Bacillus subtilis rsmH, Ribosomal RNA small subunit methyltransferase H [Q07876]

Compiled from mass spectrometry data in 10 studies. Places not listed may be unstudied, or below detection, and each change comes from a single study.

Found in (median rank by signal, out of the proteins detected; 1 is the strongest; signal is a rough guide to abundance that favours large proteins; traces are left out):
- spores [rank 480 of 1500 (2 studies, 460 to 490)]
- spores and germinating cells [rank 510 of 1500 (1 study)]
- cultured cells [rank 560 of 1700 (6 studies, 340 to 810)]
- pellicle biofilm [rank 740 of 2500 (1 study)]

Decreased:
- Bacillus subtilis cultures grown in LB medium at 37 °C; 30 min at 54 °C vs before heat shock, ymcA deletion: 2.2x (n=3)
- Bacillus subtilis cultures grown in LB medium at 37 °C; 60 min at 54 °C vs before heat shock, ymcA deletion: 2x (n=3)
- pellicle biofilm of Bacillus subtilis NCIB 3610; 20 h vs 8 h of biofilm growth: 2x (n=3)
- pellicle biofilm of Bacillus subtilis NCIB 3610; 32 h vs 8 h of biofilm growth: 2x (n=3)